**NRDE2 (Nuclear exosome regulator NRDE2) in Homo sapiens**

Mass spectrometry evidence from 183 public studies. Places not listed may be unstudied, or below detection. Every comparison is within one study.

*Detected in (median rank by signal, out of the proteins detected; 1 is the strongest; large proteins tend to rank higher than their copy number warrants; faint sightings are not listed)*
* SK-BR-3 cells  #1700 of 5600 (1 study)
* TEX cells  #1900 of 6800 (1 study)
* D283 Med cells  #2800 of 9600 (1 study)
* K029A cells  #2400 of 6300 (1 study)
* VCaP cells  #2700 of 7100 (1 study)
* Flp-In T-REx 293 cells  #2900 of 8300 (1 study)
* iPSC-derived neurons  #2900 of 7500 (2 studies, 2500 to 3400)
* MEL202 R625G-DEG cells  #3000 of 7900 (1 study)
* OCI-AML2 cells  #2300 of 4400 (1 study)
* NALM-6 cells  #3200 of 8100 (1 study)
* fibroblasts (Homo sapiens with Human betaherpesvirus 5)  #3000 of 6900 (1 study)
* H441 cells  #3200 of 7600 (1 study)
* Merkel cell carcinoma xenograft tumor (Homo sapiens with Mus musculus)  #3900 of 11000 (1 study)
* MDA-MB-231-LM2 cells  #2800 of 5600 (1 study)
* BT-474 cells  #3000 of 6100 (3 studies, 2000 to 4100)
* RCC4 cells  #3000 of 6300 (1 study)
* NCI-H1568 cells  #3400 of 7200 (1 study)
* cultured breast cell line  #3400 of 6900 (1 study)
* HEK293 Flp-In cells  #3800 of 8400 (1 study)
* iPSC-derived neural cells  #3800 of 8300 (1 study)
* KBM-7 cells  #3600 of 7500 (1 study)
* T-REx-293 cells  #4000 of 8900 (1 study)
* T47D cells  #3400 of 6200 (2 studies, 2900 to 3800)
* RC-K8 cells  #3800 of 7800 (1 study)
* HFFF-TERT fibroblasts (Homo sapiens with Human betaherpesvirus 5)  #3800 of 7800 (1 study)
* NCI-H929 cells  #4000 of 8500 (1 study)
* HaCaT cells (Homo sapiens with Human alphaherpesvirus 1)  #3500 of 6600 (1 study)
* medulloblastoma  #3900 of 8200 (1 study)
* OCI-Ly1 cells  #3800 of 7900 (1 study)
* HEK293T cells  #3700 of 7200 (18 studies, middle half 3200 to 4100)
* medulloblastoma tumor  #3900 of 8300 (1 study)
* U937 cells  #3700 of 7300 (1 study)
* KM12L4a cells  #3300 of 5600 (1 study)
* MCF-7 cells  #3700 of 7100 (12 studies, middle half 3100 to 4100)
* MCF10A cells  #3800 of 7500 (2 studies, 2700 to 5000)
* K562 cells  #4000 of 8100 (3 studies, 3700 to 4600)
* JJN-3 cells  #4100 of 8400 (1 study)
* MCF7 and T47D cells  #3900 of 7400 (1 study)
* SNU-C5 cells (Homo sapiens with Escherichia coli)  #4300 of 9100 (1 study)
* Ewing sarcoma cells  #3900 of 7300 (1 study)
* SK-MEL-28 cells  #4700 of 11000 (1 study)
* Jurkat cells  #3900 of 7500 (8 studies, middle half 3500 to 4100)
* EA.hy926 cells  #4100 of 7900 (2 studies, 3600 to 4500)
* GSC456 glioblastoma stem cells  #3800 of 7000 (1 study)
* SNU-C5 cells  #4100 of 8000 (1 study)
* HEK293 cells  #4000 of 7500 (17 studies, middle half 3700 to 4800)
* SH-SY5Y cells  #4500 of 9000 (6 studies, 3800 to 6000)
* BE(2)-C cells  #4100 of 7400 (1 study)
* HepG2 cells  #4300 of 8200 (6 studies, 2800 to 4700)
* Flp-In 293 cells  #4100 of 7700 (1 study)
* induced pluripotent stem cells  #4500 of 8800 (2 studies, 3200 to 5700)
* HT-1080 cells  #4400 of 8500 (2 studies, 4100 to 4700)
* ARPE-19 cells  #4300 of 8300 (1 study)
* HaCaT cells  #4300 of 8100 (2 studies, 3700 to 4900)
* HEK293T cells (Homo sapiens with Severe acute respiratory syndrome coronavirus 2)  #3500 of 5200 (1 study)
* MFM223 and MDA-MB-231 cells  #4100 of 6900 (1 study)
* CD4+ T cells  #4300 of 7700 (2 studies, 3800 to 4800)
* HCT116 cells  #4300 of 7800 (9 studies, middle half 3800 to 5000)
* NCI-H2030 cells  #4400 of 7900 (1 study)
* MDA-MB-231 cells  #4000 of 6700 (4 studies, 3200 to 4900)
* LS180 cells  #5100 of 11000 (1 study)
* KYSE-270 cells  #4500 of 8300 (1 study)
* skin tumor  #4000 of 6500 (1 study)
* A549 cells (Homo sapiens with Influenza A virus)  #4700 of 8800 (2 studies, 4100 to 5200)
* induced neurons  #4500 of 8100 (2 studies, 3000 to 6000)
* DU145 cells  #3900 of 6000 (1 study)
* LS1034 cells  #4400 of 7900 (1 study)
* DLD-1 cells  #4700 of 8900 (3 studies, 4200 to 5500)
* A549 cells (Homo sapiens with Human adenovirus C serotype 5)  #3800 of 5600 (1 study)
* SUM159PT cells  #4100 of 6400 (3 studies, 2900 to 5000)
* SK-MEL-2 cells  #4600 of 8000 (1 study)
* MV4-11 cells  #4700 of 8400 (2 studies, 4600 to 4900)
* BT-549 cells  #4400 of 7200 (2 studies, 3700 to 5100)
* DAOY cells  #4300 of 7000 (1 study)
* NCI-H1975 cells  #4600 of 7900 (1 study)
* OV231 cells  #4400 of 7200 (1 study)
* MDA-MB-468 cells  #4700 of 8200 (2 studies, 3400 to 6100)
* fibroblasts  #4300 of 6800 (1 study)
* SU.86.86 cells  #4700 of 7900 (1 study)
* SW480 cells  #4800 of 8500 (3 studies, 4800 to 5000)
* KM12 cells  #4300 of 6700 (1 study)
* RKO cells  #4300 of 6600 (2 studies, 3900 to 4700)
* A549 cells  #4800 of 7900 (11 studies, middle half 4300 to 5300)
* A549 cells (Homo sapiens with Simian adenovirus Y25 with Severe acute respiratory syndrome coronavirus 2)  #4300 of 6400 (1 study)
* HMC3 cells  #4900 of 8100 (2 studies, 4800 to 4900)
* N/TERT-1 keratinocytes  #4500 of 6900 (1 study)
* lentoid bodies  #5100 of 8700 (1 study)
* renal proximal tubular epithelial cells (Homo sapiens with BK polyomavirus)  #4700 of 7500 (1 study)
* OVCAR-3 cells  #5100 of 8700 (2 studies, 5000 to 5100)
* T-ALL cells  #4700 of 7500 (1 study)
* LPS141 cells  #5000 of 8200 (1 study)
* A431 cells  #4900 of 7900 (1 study)
* NCI-H660 cells  #5400 of 9500 (1 study)
* BLM cells  #4900 of 7700 (1 study)
* cultured cancer cells  #5100 of 8300 (1 study)
* iPSC-derived neuronal cells  #4900 of 7600 (1 study)
* renal proximal tubular epithelial cells  #4900 of 7500 (1 study)
* Ishikawa cells  #4700 of 6800 (1 study)
* AML cells  #4600 of 6600 (1 study)
* SK-N-BE(2) cells  #4900 of 7600 (1 study)
* MM.1S cells  #5200 of 8300 (1 study)
* retinal pigment epithelium  #4800 of 7100 (1 study)
* embryoid bodies  #5600 of 9500 (1 study)
* CD34+ hematopoietic stem/progenitor cells  #4800 of 7000 (1 study)
* iPSC-derived cardiomyocytes  #6000 of 11000 (1 study)
* LNCaP cells  #4900 of 7400 (2 studies, 4100 to 5800)
* urothelial cells  #5000 of 7500 (1 study)
* mobilized peripheral blood CD34+ cells  #5300 of 8300 (1 study)
* Calu-3 cells  #5000 of 7400 (1 study)
* urothelial cells (Homo sapiens with BK polyomavirus)  #5100 of 7500 (1 study)
* lymphoma cell lines  #5600 of 9100 (1 study)
* giant cell tumor of bone cells  #4900 of 7000 (1 study)
* Calu-3 cells (Homo sapiens with Severe acute respiratory syndrome coronavirus 2)  #5100 of 7400 (1 study)
* A375 cells  #5600 of 9000 (1 study)
* PSN1 cells  #5600 of 8900 (1 study)
* leukemic stem/progenitor cells  #5200 of 7800 (1 study)
* U2OS cells  #5500 of 8700 (3 studies, 4400 to 6100)
* 293T cells (Homo sapiens with Severe acute respiratory syndrome coronavirus 2)  #5200 of 7600 (1 study)
* SK-MEL-147 cells  #5300 of 8000 (1 study)
* 293T cells  #5200 of 7600 (1 study)
* embryonic stem cells  #5800 of 9300 (2 studies, 5700 to 5800)
* COR-L24 cells  #5600 of 8500 (1 study)
* Huh7 cells  #6300 of 11000 (1 study)
* IMR-90 cells  #5600 of 8500 (1 study)
* kidney tubular epithelial cells  #5900 of 9200 (1 study)
* 1321N1 cells  #6400 of 11000 (1 study)
* SW1463 cells  #5700 of 8600 (1 study)
* KCNR cells  #5800 of 8700 (1 study)
* MAST109 cells  #5800 of 8700 (1 study)
* HT-29 cells  #6100 of 9100 (3 studies, 5100 to 6200)
* foreskin fibroblasts  #6100 of 9000 (1 study)
* MIA PaCa-2 cells  #6000 of 8600 (1 study)
* PC-3 cells  #6300 of 9000 (1 study)

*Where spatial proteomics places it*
* nucleus  U2OS cells, NCI-H1568 cells, NCI-H1975 cells, NCI-H2009 cells, NCI-H727 cells, Flp-In 293 cells, HEK293 cells, iNeurons
* nucleosol  HCC827 cells, NCI-H322 cells

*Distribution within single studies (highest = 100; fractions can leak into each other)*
* SK-BR-3 cells 100, LCC2 cells 79, MCF7 cells 77, HCC1569 cells 54, down to HCC1954 cells 48
* HEK293T cells 100, HCT116 cells 76, RPE1 cells 52, U2OS cells 48
* MCF7 cells 100, Jurkat cells 91, NCI-H2030 cells 80, SK-MEL-2 cells 74, down to K562 cells 33

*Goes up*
* cortical organoids (IDMA medium) vs undifferentiated iPSCs — 10-week cortical organoids differentiated from human induced pluripotent stem cells vs human induced pluripotent stem cells (UCLiOO017-A-1 line) — quantified only in IDMA organoid (n=3)
* Ngn2-induced neurons (18 days) vs hiPSCs — human hiPSC-derived Ngn2-induced neurons vs human hiPSCs — 4.4x (n=2)
* day 4 vs day 0 of neuronal differentiation — H9 human embryonic stem cells differentiating into induced neurons by NGN2 induction — 1.4x (n=2)
* day 6 vs day 0 of neuronal differentiation — H9 human embryonic stem cells differentiating into induced neurons by NGN2 induction — 1.5x (n=2)
* day 14 of neuronal induction vs undifferentiated iPSCs — human iPSC-derived cells carrying doxycycline-inducible NGN2, cultured feeder-free — 1.6x (n=3)
* iPSC 201B7 vs parental dermal fibroblasts — human induced pluripotent stem cells 201B7 vs human dermal fibroblasts HDF1388 in culture — 2.1x (n=3)
* day 28 of neuronal differentiation vs undifferentiated iPSCs — human KOLF2.1J iPSCs differentiated into neurons in culture — 2x (n=5)
* TBXT-inhibiting DARPin D4 vs control DARPin E3_5, both with non-targeting sgRNA — human UM-Chor1 chordoma cells expressing Cas9 — 1.6x (n=3)

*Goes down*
* 22Rv1 prostate cancer cells vs benign RWPE-1 cells, both in MEM — human 22Rv1 prostate cancer cells vs human RWPE-1 benign prostate epithelial cells — 1.5x (n=3)
* BRAF-inhibitor-resistant A375R vs parental A375, both DMSO-treated — BRAF-inhibitor-resistant human A375R melanoma cells selected with PLX4032 vs human A375 melanoma cells — quantified only in A375 DMSO (n=4)
* EBV infection (14 days) vs uninfected — primary B cells isolated from human peripheral blood and cultured — 1.3x (n=3)
* menadione vs untreated — human DU145 prostate cancer cells — 1.8x (n=4)
* 14 days on 3D PDMS scaffolds vs day 0 — CD34-positive hematopoietic stem cells from mobilized peripheral blood of healthy donors, expanded in vitro — 1.7x (n=4)
* replicative senescent vs proliferative — NP-40-insoluble fraction of human IMR90 lung fibroblasts — 1.5x (n=4)
* day 5 vs day 0 of doxycycline-induced NGN3 differentiation — human NGN3-inducible iPSC-derived neurons (NGN3m line) differentiated in culture — quantified only in Day 0 (n=3)
* day 5 vs day 3 of doxycycline-induced NGN3 differentiation — human NGN3-inducible iPSC-derived neurons (NGN3m line) differentiated in culture — quantified only in Day 3 (n=3)
* TGF-β1 (10 days) vs untreated — human MCF10A cells — 1.3x (n=2)
* PC3 prostate cancer cells vs benign RWPE-1 cells, both in MEM — human PC3 prostate cancer cells vs human RWPE-1 benign prostate epithelial cells — 1.9x (n=3)
* day 8 vs day 0 of neuronal induction, 2D culture — human ReNcell neural stem cells differentiated into neurons — 1.4x (n=2)
* day 18 vs day 0 of neuronal induction, 2D culture — human ReNcell neural stem cells differentiated into neurons — 1.7x (n=2)

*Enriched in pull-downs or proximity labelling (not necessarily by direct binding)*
* full-length RNPS1-TurboID vs NLS-TurboID control — streptavidin pull-downs of biotinylated proteins from human HEK293 Flp-In T-REx cells expressing FLAG-TurboID constructs — quantified only in RNPS1 full-length (n=4)
* RNPS1 C-terminal deletion-TurboID vs NLS-TurboID control — streptavidin pull-downs of biotinylated proteins from human HEK293 Flp-In T-REx cells expressing FLAG-TurboID constructs — quantified only in RNPS1 DelC (n=4)
* EV RNA-tagged pull-down vs control, 3 h co-incubation — RNA-binding protein pull-downs from human Jurkat T cells co-incubated with EVs from RBE cells — quantified only in EV RNA 3 h (n=3)
* EV RNA-tagged pull-down vs control, 5 h co-incubation — RNA-binding protein pull-downs from human Jurkat T cells co-incubated with EVs from RBE cells — quantified only in EV RNA 5 h (n=3)

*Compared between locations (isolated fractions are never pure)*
* nucleus vs cytosol, resting cells — Homo sapiens CD4+ T cells — 2.6x higher (n=3)
* microsomes vs cell lysate — human HEK293T cells expressing cleavable epitope-tagged REEP5 — 1.4x lower (n=3)

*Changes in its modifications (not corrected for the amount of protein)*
* S63 and/or S65 and/or S66 phosphorylation (Q9H7Z3): LB-100 (4 µM, 12 h) vs untreated — human SW-480 colorectal adenocarcinoma cells — 1.8x lower (n=4)